# LOC100776184 (EGF-like domain-containing protein), Glycine max

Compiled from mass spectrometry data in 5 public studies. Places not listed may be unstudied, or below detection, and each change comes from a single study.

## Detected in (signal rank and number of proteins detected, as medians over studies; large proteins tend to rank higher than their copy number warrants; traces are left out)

• alternative protein food [#380 of 4300 (1 study)]
• root [#560 of 5500 (1 study)]
• seed [#980 of 3500 (1 study)]
• leaf [#1400 of 4500 (2 studies, 1200 to 1700)]